**Equus caballus ENDOD1 – Endonuclease domain containing 1**

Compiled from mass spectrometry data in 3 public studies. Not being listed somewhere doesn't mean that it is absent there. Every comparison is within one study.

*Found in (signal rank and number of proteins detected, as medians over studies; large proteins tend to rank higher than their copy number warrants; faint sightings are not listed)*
deep digital flexor tendon | no. 580 of 3900 (1 study)
superficial digital flexor tendon | no. 800 of 4600 (1 study)
common digital extensor tendon | no. 750 of 3800 (1 study)
right atrium | no. 1600 of 4800 (1 study)
myofibroblasts | no. 1400 of 3200 (1 study)
left atrium | no. 1900 of 4500 (1 study)
right ventricle | no. 1900 of 4600 (1 study)
left ventricle | no. 2200 of 4500 (1 study)